AS3MT (Methyltranfer_dom domain-containing protein), Gallus gallus [F1NCJ8]

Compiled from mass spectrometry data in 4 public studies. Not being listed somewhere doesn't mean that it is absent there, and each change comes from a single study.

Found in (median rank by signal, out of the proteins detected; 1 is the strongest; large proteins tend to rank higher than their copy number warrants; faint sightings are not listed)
- midbrain — #1100 of 5800 (1 study)
- liver — #1800 of 5300 (1 study)
- bursa of Fabricius (Gallus gallus with Reticuloendotheliosis virus) — #3600 of 5600 (1 study)

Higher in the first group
- chondrogenic micromass cultures from chicken embryonic limb bud chondroprogenitor cells; day 15 vs day 1 of chondrogenic culture: 2.3× (n=3)
- chondrogenic micromass cultures from chicken embryonic limb bud chondroprogenitor cells; day 6 vs day 1 of chondrogenic culture: 2.8× (n=3)